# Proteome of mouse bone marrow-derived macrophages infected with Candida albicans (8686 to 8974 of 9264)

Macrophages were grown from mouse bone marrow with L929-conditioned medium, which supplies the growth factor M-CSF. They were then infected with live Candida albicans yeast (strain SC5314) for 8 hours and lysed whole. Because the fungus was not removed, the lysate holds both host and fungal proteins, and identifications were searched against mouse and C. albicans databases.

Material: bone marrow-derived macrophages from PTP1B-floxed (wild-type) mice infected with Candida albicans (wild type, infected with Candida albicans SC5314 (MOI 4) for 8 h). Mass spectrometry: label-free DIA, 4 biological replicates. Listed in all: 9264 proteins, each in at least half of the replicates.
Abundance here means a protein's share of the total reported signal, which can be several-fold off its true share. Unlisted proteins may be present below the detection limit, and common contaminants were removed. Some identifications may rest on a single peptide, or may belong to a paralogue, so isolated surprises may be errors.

• Abi2 (Abl interactor 2) from Mus musculus  0.28 ppm
• Rabepk (Rab9 effector protein with kelch motifs) from Mus musculus  0.28 ppm
• IFA21 (Ifa21p) from Candida albicans  0.28 ppm
• orf19.11728 (Glucose-induced degradation complex subunit) from Candida albicans  0.28 ppm
• SGD1 (Sgd1p) from Candida albicans  0.28 ppm
• Pkp4 (Plakophilin-4) from Mus musculus  0.28 ppm
• Uaca (Uveal autoantigen with coiled-coil domains and ankyrin repeats) from Mus musculus  0.28 ppm
• orf19.6852.1 (Uncharacterized protein) from Candida albicans  0.28 ppm
• Slc35d1 (Nucleotide sugar transporter SLC35D1) from Mus musculus  0.28 ppm
• RHO2 (Rho family GTPase) from Candida albicans  0.28 ppm
• Gpatch8/Znf804a (G patch domain-containing protein 8) from Mus musculus  0.28 ppm
• Tti1 (TELO2-interacting protein 1 homolog) from Mus musculus  0.28 ppm
• Agap1 (Arf-GAP with GTPase, ANK repeat and PH domain-containing protein 1) from Mus musculus  0.28 ppm
• orf19.8684 (NFACT RNA-binding domain-containing protein) from Candida albicans  0.28 ppm
• Tmem50a (Transmembrane protein 50A) from Mus musculus  0.28 ppm
• Fbxl8 (F-box/LRR-repeat protein 8) from Mus musculus  0.28 ppm
• Ndst2 (Bifunctional heparan sulfate N-deacetylase/N-sulfotransferase 2) from Mus musculus  0.28 ppm
• orf19.13960 (Uncharacterized protein) from Candida albicans  0.27 ppm
• OPI3 (Phosphatidyl-N-methylethanolamine N-methyltransferase) from Candida albicans  0.27 ppm
• Bfar (Bifunctional apoptosis regulator) from Mus musculus  0.27 ppm
• TLO13 (Tlo13p) from Candida albicans  0.27 ppm
• Mitd1 (MIT domain-containing protein 1) from Mus musculus  0.27 ppm
• orf19.14155 (Elongator subunit) from Candida albicans  0.27 ppm
• Smad3 (Mothers against decapentaplegic homolog 3) from Mus musculus  0.27 ppm
• Pde4dip (Myomegalin) from Mus musculus  0.27 ppm
• Cradd (Death domain-containing protein CRADD) from Mus musculus  0.27 ppm
• Cyld (Ubiquitin carboxyl-terminal hydrolase CYLD) from Mus musculus  0.26 ppm
• MED7 (Mediator of RNA polymerase II transcription subunit 7) from Candida albicans  0.26 ppm
• Crcp (DNA-directed RNA polymerase III subunit RPC9) from Mus musculus  0.26 ppm
• Ahsa2 (Activator of 90 kDa heat shock protein ATPase homolog 2) from Mus musculus  0.26 ppm
• Fzd7/Fzd2 (Frizzled-7) from Mus musculus  0.26 ppm
• Ppcdc (Phosphopantothenoylcysteine decarboxylase) from Mus musculus  0.26 ppm
• YTH1 (mRNA 3'-end-processing protein YTH1) from Candida albicans  0.26 ppm
• ITR1 (Myo-inositol transporter 1) from Candida albicans  0.26 ppm
• Ap4m1 (AP-4 complex subunit mu-1) from Mus musculus  0.26 ppm
• Aurka (Aurora kinase A) from Mus musculus  0.26 ppm
• Tut1 (Speckle targeted PIP5K1A-regulated poly(A) polymerase) from Mus musculus  0.26 ppm
• orf19.12085 (Transcriptional regulatory protein RXT2 N-terminal domain-containing protein) from Candida albicans  0.26 ppm
• Rab3a (Ras-related protein Rab-3A) from Mus musculus  0.26 ppm
• Ca5b (Carbonic anhydrase 5B, mitochondrial) from Mus musculus  0.26 ppm
• Secisbp2 (Selenocysteine insertion sequence-binding protein 2) from Mus musculus  0.26 ppm
• Nhej1 (Non-homologous end-joining factor 1) from Mus musculus  0.26 ppm
• MTM1 (Mitochondrial thiamine pyrophosphate carrier 1) from Candida albicans  0.26 ppm
• Slc39a14 (Metal cation symporter ZIP14) from Mus musculus  0.25 ppm
• BAS1 (Bas1p) from Candida albicans  0.25 ppm
• Caskin1 (Caskin-1) from Mus musculus  0.25 ppm
• Sc5d (Lathosterol oxidase) from Mus musculus  0.25 ppm
• orf19.11062 (Uncharacterized protein) from Candida albicans  0.25 ppm
• Rsrc1 (Serine/Arginine-related protein 53) from Mus musculus  0.25 ppm
• Q9CX25 (Uncharacterized protein C10orf143 homolog) from Mus musculus  0.25 ppm
• Trit1 (tRNA dimethylallyltransferase) from Mus musculus  0.25 ppm
• NSG2 (Uncharacterized protein) from Candida albicans  0.24 ppm
• orf19.3181.1 (Non-classical export protein 1) from Candida albicans  0.24 ppm
• Pex7 (Peroxisomal targeting signal 2 receptor) from Mus musculus  0.24 ppm
• orf19.8776 (Ubiquitin-conjugating protein) from Candida albicans  0.24 ppm
• FET33 (Putative oxidoreductase) from Candida albicans  0.24 ppm
• Q9CWU4 (UPF0690 protein C1orf52 homolog) from Mus musculus  0.24 ppm
• EFM4 (Protein-lysine N-methyltransferase EFM4) from Candida albicans  0.24 ppm
• orf19.9244 (Regulator of phospholipase D SRF1) from Candida albicans  0.24 ppm
• orf19.10263 (Potassium channel tetramerisation-type BTB domain-containing protein) from Candida albicans  0.24 ppm
• MED11 (Mediator of RNA polymerase II transcription subunit 11) from Candida albicans  0.24 ppm
• GPI11 (Glycosylphosphatidylinositol anchor biosynthesis protein 11) from Candida albicans  0.24 ppm
• Tubgcp5 (Gamma-tubulin complex component 5) from Mus musculus  0.24 ppm
• Atrn (Attractin) from Mus musculus  0.24 ppm
• MAC1 (Metal-binding activator 1) from Candida albicans  0.24 ppm
• GCN2 (non-specific serine/threonine protein kinase) from Candida albicans  0.24 ppm
• Nefl (Neurofilament light polypeptide) from Mus musculus  0.24 ppm
• Vezt (Vezatin) from Mus musculus  0.24 ppm
• S100a9 (Protein S100-A9) from Mus musculus  0.24 ppm
• orf19.14045 (RING-type domain-containing protein) from Candida albicans  0.24 ppm
• Rnf5 (E3 ubiquitin-protein ligase RNF5) from Mus musculus  0.24 ppm
• BNA32 (Aminotransferase class I/classII domain-containing protein) from Candida albicans  0.24 ppm
• Ints6 (Integrator complex subunit 6) from Mus musculus  0.24 ppm
• Stau2 (Double-stranded RNA-binding protein Staufen homolog 2) from Mus musculus  0.24 ppm
• YTA6 (Putative AAA family ATPase) from Candida albicans  0.24 ppm
• Slc26a2 (Sulfate transporter) from Mus musculus  0.24 ppm
• orf19.9997 (Opaque-phase-specific protein OP4) from Candida albicans  0.24 ppm
• Cdkn1b (Cyclin-dependent kinase inhibitor 1B) from Mus musculus  0.23 ppm
• Panx1 (Pannexin-1) from Mus musculus  0.23 ppm
• Col3a1 (Collagen alpha-1(III) chain) from Mus musculus  0.23 ppm
• orf19.12470 (Ran-specific GTPase-activating protein 30) from Candida albicans  0.23 ppm
• ARP6 (Actin-like protein ARP6) from Candida albicans  0.23 ppm
• orf19.2191.1 (Uncharacterized protein) from Candida albicans  0.23 ppm
• orf19.12594 (Peroxisomal membrane protein 4) from Candida albicans  0.23 ppm
• Pxmp4 (Peroxisomal membrane protein 4) from Mus musculus  0.23 ppm
• PDR16 (Phosphatidylinositol transporter) from Candida albicans  0.23 ppm
• Mphosph6 (M-phase phosphoprotein 6) from Mus musculus  0.23 ppm
• Aars2 (Alanine--tRNA ligase, mitochondrial) from Mus musculus  0.23 ppm
• Slc16a7 (Monocarboxylate transporter 2) from Mus musculus  0.23 ppm
• Ints12 (Integrator complex subunit 12) from Mus musculus  0.23 ppm
• RHD3 (Cell wall protein RHD3) from Candida albicans  0.23 ppm
• Fars2 (Phenylalanine--tRNA ligase, mitochondrial) from Mus musculus  0.23 ppm
• Wdr53 (WD repeat-containing protein 53) from Mus musculus  0.23 ppm
• orf19.11343 (Target of rapamycin complex subunit LST8) from Candida albicans  0.23 ppm
• orf19.8886 (Fe2OG dioxygenase domain-containing protein) from Candida albicans  0.23 ppm
• Cyp4f3/Cyp4f14 (Cytochrome P450 4F3) from Mus musculus  0.23 ppm
• Mphosph8 (M-phase phosphoprotein 8) from Mus musculus  0.23 ppm
• FPG1 (DNA-(apurinic or apyrimidinic site) lyase) from Candida albicans  0.23 ppm
• orf19.11609 (Plasma membrane proteolipid 3) from Candida albicans  0.23 ppm
• orf19.11635 (Mitochondrial carrier protein) from Candida albicans  0.22 ppm
• orf19.8751 (AB hydrolase-1 domain-containing protein) from Candida albicans  0.22 ppm
• orf19.7337 (Leucine-rich repeat-containing protein) from Candida albicans  0.22 ppm
• Brd9 (Bromodomain-containing protein 9) from Mus musculus  0.22 ppm
• Mgmt (Methylated-DNA--protein-cysteine methyltransferase) from Mus musculus  0.22 ppm
• Ezh2 (Histone-lysine N-methyltransferase EZH2) from Mus musculus  0.22 ppm
• orf19.13957 (Uncharacterized protein) from Candida albicans  0.22 ppm
• Ncoa3 (Nuclear receptor coactivator 3) from Mus musculus  0.22 ppm
• orf19.11411 (Phospholipid scramblase) from Candida albicans  0.22 ppm
• JIP5 (WD repeat-containing protein JIP5) from Candida albicans  0.22 ppm
• Brd3 (Bromodomain-containing protein 3) from Mus musculus  0.22 ppm
• GWT1 (GPI-anchored wall transfer protein 1) from Candida albicans  0.22 ppm
• orf19.7204 (Putative nitronate monooxygenase) from Candida albicans  0.22 ppm
• Lrrc75a (Leucine-rich repeat-containing protein 75A) from Mus musculus  0.22 ppm
• GEF2 (Gef2p) from Candida albicans  0.22 ppm
• Kdelr2 (ER lumen protein-retaining receptor 2) from Mus musculus  0.22 ppm
• orf19.7952 (Uncharacterized protein) from Candida albicans  0.22 ppm
• orf19.13105 (Ubiquitin-protein ligase peroxin 10) from Candida albicans  0.22 ppm
• Tmem128 (Transmembrane protein 128) from Mus musculus  0.22 ppm
• FYV7 (rRNA-processing protein FYV7) from Candida albicans  0.22 ppm
• Mapkap1 (Target of rapamycin complex 2 subunit MAPKAP1) from Mus musculus  0.21 ppm
• HOF1 (Formin-binding protein) from Candida albicans  0.21 ppm
• Bpgm (Bisphosphoglycerate mutase) from Mus musculus  0.21 ppm
• Slc48a1 (Heme transporter HRG1) from Mus musculus  0.21 ppm
• Cdan1 (Codanin-1) from Mus musculus  0.21 ppm
• orf19.11428 (Membrane insertase) from Candida albicans  0.21 ppm
• Tnfsf9 (Tumor necrosis factor ligand superfamily member 9) from Mus musculus  0.21 ppm
• Fam83f (Protein FAM83F) from Mus musculus  0.21 ppm
• Fuom (Fucose mutarotase) from Mus musculus  0.21 ppm
• BRG1 (Biofilm regulator 1) from Candida albicans  0.21 ppm
• Urb1 (Nucleolar pre-ribosomal-associated protein 1) from Mus musculus  0.21 ppm
• Kif27 (Kinesin-like protein KIF27) from Mus musculus  0.21 ppm
• orf19.11868 (Uncharacterized protein) from Candida albicans  0.21 ppm
• Lrp1b (Low-density lipoprotein receptor-related protein 1B) from Mus musculus  0.21 ppm
• Gabpb2 (GA-binding protein subunit beta-2) from Mus musculus  0.21 ppm
• CFL5 (Ferric-chelate reductase) from Candida albicans  0.21 ppm
• orf19.12283 (Protein arginine methyltransferase NDUFAF7) from Candida albicans  0.2 ppm
• Mfsd3 (Major facilitator superfamily domain-containing protein 3) from Mus musculus  0.2 ppm
• MIG2 (C2H2-type domain-containing protein) from Candida albicans  0.2 ppm
• orf19.1592 (Uncharacterized protein) from Candida albicans  0.2 ppm
• Lrba (Lipopolysaccharide-responsive and beige-like anchor protein) from Mus musculus  0.2 ppm
• Arl2bp (ADP-ribosylation factor-like protein 2-binding protein) from Mus musculus  0.2 ppm
• DPH1 (2-(3-amino-3-carboxypropyl)histidine synthase subunit 1) from Candida albicans  0.2 ppm
• Gan (Gigaxonin) from Mus musculus  0.2 ppm
• Ccnl2 (Cyclin-L2) from Mus musculus  0.2 ppm
• orf19.12039 (SnoaL-like domain-containing protein) from Candida albicans  0.2 ppm
• RIM15 (Protein kinase) from Candida albicans  0.2 ppm
• Map3k1 (Mitogen-activated protein kinase kinase kinase 1) from Mus musculus  0.2 ppm
• Fbxo28 (F-box only protein 28) from Mus musculus  0.2 ppm
• ATP19 (F1F0 ATP synthase subunit k) from Candida albicans  0.2 ppm
• Zdhhc3 (Palmitoyltransferase ZDHHC3) from Mus musculus  0.2 ppm
• orf19.12198 (Alkaline phosphatase) from Candida albicans  0.2 ppm
• Fam219a (Protein FAM219A) from Mus musculus  0.2 ppm
• Maz (Myc-associated zinc finger protein) from Mus musculus  0.19 ppm
• SIR2 (NAD-dependent histone deacetylase SIR2) from Candida albicans  0.19 ppm
• Arfgef3 (Brefeldin A-inhibited guanine nucleotide-exchange protein 3) from Mus musculus  0.19 ppm
• RCA1 (Rca1p) from Candida albicans  0.19 ppm
• Ccdc34 (Coiled-coil domain-containing protein 34) from Mus musculus  0.19 ppm
• Dnajc16 (DnaJ homolog subfamily C member 16) from Mus musculus  0.19 ppm
• Slc10a7 (Sodium/bile acid cotransporter 7) from Mus musculus  0.19 ppm
• TEC1 (Transcription activator TEC1) from Candida albicans  0.19 ppm
• Cdc37l1 (Hsp90 co-chaperone Cdc37-like 1) from Mus musculus  0.19 ppm
• Laptm4a (Lysosomal-associated transmembrane protein 4A) from Mus musculus  0.19 ppm
• Tmem131 (Transmembrane protein 131) from Mus musculus  0.19 ppm
• Pole (DNA polymerase epsilon catalytic subunit A) from Mus musculus  0.19 ppm
• Acyp2 (Acylphosphatase-2) from Mus musculus  0.19 ppm
• orf19.13022 (Pantothenate kinase) from Candida albicans  0.19 ppm
• orf19.12096 (Type 2A phosphatase-associated protein 42) from Candida albicans  0.19 ppm
• Gtf2h1 (General transcription factor IIH subunit 1) from Mus musculus  0.19 ppm
• Cdkn2c (Cyclin-dependent kinase 4 inhibitor C) from Mus musculus  0.19 ppm
• Slc25a25 (Mitochondrial adenyl nucleotide antiporter SLC25A25) from Mus musculus  0.19 ppm
• ABD1 (mRNA cap guanine-N(7) methyltransferase) from Candida albicans  0.19 ppm
• Clcn6 (H(+)/Cl(-) exchange transporter 6) from Mus musculus  0.18 ppm
• Pop5 (Ribonuclease P/MRP protein subunit POP5) from Mus musculus  0.18 ppm
• Tmem186 (Transmembrane protein 186) from Mus musculus  0.18 ppm
• Cdk19/Cdk8 (Cyclin-dependent kinase 19) from Mus musculus  0.18 ppm
• Itpk1 (Inositol-tetrakisphosphate 1-kinase) from Mus musculus  0.18 ppm
• Sf3b5 (Splicing factor 3B subunit 5) from Mus musculus  0.18 ppm
• Timm8a1 (Mitochondrial import inner membrane translocase subunit Tim8 A) from Mus musculus  0.18 ppm
• Tnip2 (TNFAIP3-interacting protein 2) from Mus musculus  0.18 ppm
• Tsc22d2 (TSC22 domain family protein 2) from Mus musculus  0.18 ppm
• PFS2 (Polyadenylation factor subunit 2) from Candida albicans  0.18 ppm
• Acvrl1 (Activin receptor type-1-like) from Mus musculus  0.18 ppm
• Hsd3b7 (3 beta-hydroxysteroid dehydrogenase type 7) from Mus musculus  0.18 ppm
• FLU1 (Major facilitator superfamily multidrug transporter FLU1) from Candida albicans  0.18 ppm
• orf19.8302 (CID domain-containing protein) from Candida albicans  0.18 ppm
• orf19.9109 (Zn(2+) transporter) from Candida albicans  0.18 ppm
• Eef2kmt (Protein-lysine N-methyltransferase EEF2KMT) from Mus musculus  0.18 ppm
• Tnfrsf10b (Tumor necrosis factor receptor superfamily member 10B) from Mus musculus  0.17 ppm
• Cdk2ap1/Cdk2ap2 (Cyclin-dependent kinase 2-associated protein 1) from Mus musculus  0.17 ppm
• Hdhd3 (Haloacid dehalogenase-like hydrolase domain-containing protein 3) from Mus musculus  0.17 ppm
• orf19.9392 (Cohesin loading factor) from Candida albicans  0.17 ppm
• ALG6 (Alpha-1,3-glucosyltransferase) from Candida albicans  0.17 ppm
• Fsd1l (FSD1-like protein) from Mus musculus  0.17 ppm
• Maco1 (Macoilin) from Mus musculus  0.17 ppm
• Trmu (Mitochondrial tRNA-specific 2-thiouridylase 1) from Mus musculus  0.17 ppm
• orf19.7854 (Serine/threonine protein kinase) from Candida albicans  0.17 ppm
• orf19.10138 (Phosphomutase) from Candida albicans  0.17 ppm
• ERV1 (Sulfhydryl oxidase) from Candida albicans  0.17 ppm
• Pyroxd1 (Pyridine nucleotide-disulfide oxidoreductase domain-containing protein 1) from Mus musculus  0.17 ppm
• SYM1 (Protein SYM1) from Candida albicans  0.17 ppm
• Cnot8 (CCR4-NOT transcription complex subunit 8) from Mus musculus  0.17 ppm
• Phyh (Phytanoyl-CoA dioxygenase, peroxisomal) from Mus musculus  0.17 ppm
• Coq10b (Coenzyme Q-binding protein COQ10 homolog B, mitochondrial) from Mus musculus  0.16 ppm
• Usf1/Usf2 (Upstream stimulatory factor 1) from Mus musculus  0.16 ppm
• Proser1 (Proline and serine-rich protein 1) from Mus musculus  0.16 ppm
• Myo9a (Unconventional myosin-IXa) from Mus musculus  0.16 ppm
• orf19.7896 (Cyclin) from Candida albicans  0.16 ppm
• RVS162 (RVS161-like protein RVS162) from Candida albicans  0.16 ppm
• orf19.14001 (AB hydrolase-1 domain-containing protein) from Candida albicans  0.16 ppm
• N4bp2l1 (NEDD4-binding protein 2-like 1) from Mus musculus  0.16 ppm
• H1-6 (Histone H1t) from Mus musculus  0.16 ppm
• Rps6kb1 (Ribosomal protein S6 kinase beta-1) from Mus musculus  0.16 ppm
• Lpcat4 (Lysophospholipid acyltransferase LPCAT4) from Mus musculus  0.16 ppm
• PIKALPHA (Phosphatidylinositol 4-kinase PIK1alpha) from Candida albicans  0.16 ppm
• Mrps12 (Small ribosomal subunit protein uS12m) from Mus musculus  0.16 ppm
• PBN1 (Protein PBN1) from Candida albicans  0.16 ppm
• Dpy30 (Protein dpy-30 homolog) from Mus musculus  0.15 ppm
• Prl5a1 (Prolactin-5A1) from Mus musculus  0.15 ppm
• Prkag2 (5'-AMP-activated protein kinase subunit gamma-2) from Mus musculus  0.15 ppm
• Cpeb3/Cpeb2 (Cytoplasmic polyadenylation element-binding protein 3) from Mus musculus  0.15 ppm
• Garin1b (Golgi-associated RAB2 interactor protein 1B) from Mus musculus  0.15 ppm
• ZNC1 (Znc1p) from Candida albicans  0.15 ppm
• orf19.7824 (Uncharacterized protein) from Candida albicans  0.15 ppm
• Neurl3 (E3 ubiquitin-protein ligase NEURL3) from Mus musculus  0.15 ppm
• Yaf2 (YY1-associated factor 2) from Mus musculus  0.15 ppm
• Znf148 (Zinc finger protein 148) from Mus musculus  0.15 ppm
• orf19.7714 (C3H1-type domain-containing protein) from Candida albicans  0.15 ppm
• Nudt18 (8-oxo-dGDP phosphatase NUDT18) from Mus musculus  0.15 ppm
• Ltbp3 (Latent-transforming growth factor beta-binding protein 3) from Mus musculus  0.15 ppm
• Dapk3 (Death-associated protein kinase 3) from Mus musculus  0.14 ppm
• Dnmbp (Dynamin-binding protein) from Mus musculus  0.14 ppm
• Rnf141 (RING finger protein 141) from Mus musculus  0.14 ppm
• ZRT101 (Zinc-regulated transporter 1) from Candida albicans  0.14 ppm
• Spsb2 (SPRY domain-containing SOCS box protein 2) from Mus musculus  0.14 ppm
• Gdpgp1 (GDP-D-glucose phosphorylase 1) from Mus musculus  0.14 ppm
• Fry (Protein furry homolog) from Mus musculus  0.14 ppm
• Rbis (Ribosomal biogenesis factor) from Mus musculus  0.14 ppm
• Il1rap (Interleukin-1 receptor accessory protein) from Mus musculus  0.14 ppm
• Nfat5 (Nuclear factor of activated T-cells 5) from Mus musculus  0.14 ppm
• orf19.13408 (tRNA (Guanine-N2-)-methyltransferase) from Candida albicans  0.14 ppm
• Bhlhe41 (Class E basic helix-loop-helix protein 41) from Mus musculus  0.14 ppm
• VPS11 (E3 ubiquitin-protein ligase PEP5) from Candida albicans  0.14 ppm
• orf19.10340 (Conserved oligomeric Golgi complex subunit 2) from Candida albicans  0.14 ppm
• Habp4 (Intracellular hyaluronan-binding protein 4) from Mus musculus  0.14 ppm
• Mmab (Corrinoid adenosyltransferase MMAB) from Mus musculus  0.14 ppm
• Zmiz2 (Zinc finger MIZ domain-containing protein 2) from Mus musculus  0.14 ppm
• TAF12L (Transcription initiation factor TFIID subunit 12 domain-containing protein) from Candida albicans  0.14 ppm
• Nlrc4 (NLR family CARD domain-containing protein 4) from Mus musculus  0.14 ppm
• Ak4 (Adenylate kinase 4, mitochondrial) from Mus musculus  0.14 ppm
• Ddx60 (E9DExD/H box helicase 60) from Mus musculus  0.14 ppm
• Mocs2 (Molybdopterin synthase catalytic subunit) from Mus musculus  0.14 ppm
• Eddm13 (Epididymal protein 13) from Mus musculus  0.14 ppm
• orf19.11181 (Factor arrest protein 11) from Candida albicans  0.14 ppm
• orf19.10034 (Ubiquitin-protein ligase) from Candida albicans  0.14 ppm
• Wdr62 (WD repeat-containing protein 62) from Mus musculus  0.14 ppm
• Taf8 (Transcription initiation factor TFIID subunit 8) from Mus musculus  0.14 ppm
• HNT2 (Bis(5'-adenosyl)-triphosphatase) from Candida albicans  0.14 ppm
• Arid2 (AT-rich interactive domain-containing protein 2) from Mus musculus  0.14 ppm
• Pcnx3 (Pecanex-like protein 3) from Mus musculus  0.14 ppm
• Fiz1 (Flt3-interacting zinc finger protein 1) from Mus musculus  0.13 ppm
• orf19.9054 (FYVE-type domain-containing protein) from Candida albicans  0.13 ppm
• Slc12a5 (Solute carrier family 12 member 5) from Mus musculus  0.13 ppm
• orf19.2397.2 (DUF833-domain-containing protein) from Candida albicans  0.13 ppm
• Entpd7 (Ectonucleoside triphosphate diphosphohydrolase 7) from Mus musculus  0.13 ppm
• orf19.7580 (Uncharacterized protein) from Candida albicans  0.13 ppm
• Taf5l (TAF5-like RNA polymerase II p300/CBP-associated factor-associated factor 65 kDa subunit 5L) from Mus musculus  0.13 ppm
• Gadd45gip1 (Large ribosomal subunit protein mL64) from Mus musculus  0.13 ppm
• Slc49a4 (Solute carrier family 49 member 4) from Mus musculus  0.13 ppm
• Pde4a (3',5'-cyclic-AMP phosphodiesterase 4A) from Mus musculus  0.13 ppm
• VID21 (Chromatin modification-related protein EAF1) from Candida albicans  0.13 ppm
• Atad2b (E9ATPase family, AAA domain containing 2B) from Mus musculus  0.13 ppm
• Chchd5 (Coiled-coil-helix-coiled-coil-helix domain-containing protein 5) from Mus musculus  0.13 ppm
• orf19.8466 (Protein kinase) from Candida albicans  0.13 ppm
• Rapgef6 (A0A5F8Rap guanine nucleotide exchange factor (GEF) 6) from Mus musculus  0.12 ppm
• orf19.11749 (Uncharacterized protein) from Candida albicans  0.12 ppm
• Isg20 (Interferon-stimulated gene 20 kDa protein) from Mus musculus  0.12 ppm
• orf19.7670 (Low affinity vacuolar monovalent cation/H(+) antiporter) from Candida albicans  0.12 ppm
• orf19.9675 (OBG-type G domain-containing protein) from Candida albicans  0.12 ppm
• SMM1 (Smm1p) from Candida albicans  0.12 ppm
• Gna15 (Guanine nucleotide-binding protein subunit alpha-15) from Mus musculus  0.12 ppm
• orf19.7709 (Conserved oligomeric Golgi complex subunit 8) from Candida albicans  0.12 ppm
• IRR1 (Irr1p) from Candida albicans  0.12 ppm
• AUR1 (Inositol phosphorylceramide synthase) from Candida albicans  0.12 ppm
• Pcf11 (Pre-mRNA cleavage complex 2 protein Pcf11) from Mus musculus  0.12 ppm
• Syf2 (Pre-mRNA-splicing factor SYF2) from Mus musculus  0.12 ppm
• Q8BGC1 (UPF0489 protein C5orf22 homolog) from Mus musculus  0.12 ppm
• Ogfod1 (Prolyl 3-hydroxylase OGFOD1) from Mus musculus  0.12 ppm
• Hltf (Helicase-like transcription factor) from Mus musculus  0.12 ppm
• orf19.9678 (Ubiquitin-protein ligase) from Candida albicans  0.12 ppm